## Eps8l1 (Epidermal growth factor receptor kinase substrate 8-like protein 1), Rattus norvegicus [A0A8I6GL81]

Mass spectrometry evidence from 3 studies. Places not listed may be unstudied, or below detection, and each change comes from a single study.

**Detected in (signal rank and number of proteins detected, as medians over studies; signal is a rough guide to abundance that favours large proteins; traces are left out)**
  prostate — no. 1300 of 3900 (1 study)
  lung — no. 2200 of 7600 (2 studies, 1900 to 2500)

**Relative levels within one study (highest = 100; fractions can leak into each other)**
  lung 100, kidney 24

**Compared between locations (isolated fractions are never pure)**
  lung vs kidney [Rattus norvegicus]: 3.9× higher (n=4)